== Arabidopsis thaliana At5g61330 – rRNA processing protein-like protein ==

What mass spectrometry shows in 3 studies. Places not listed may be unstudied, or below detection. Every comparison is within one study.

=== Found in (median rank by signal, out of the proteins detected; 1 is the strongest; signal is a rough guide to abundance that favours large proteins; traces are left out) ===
- seedling | rank 3200 of 5800 (1 study)

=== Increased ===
- leaves of mature rosette of Arabidopsis thaliana | ciaf1-1 mutant vs wild type Col-0 | 1.4-fold (n=2)

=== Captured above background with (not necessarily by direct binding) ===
- anti-FLAG immunoprecipitates from crosslinked nuclei of Arabidopsis thaliana seedlings | VRN1-FLAG line #37 IP vs IP in wild type without the transgene | 5.6-fold (n=2)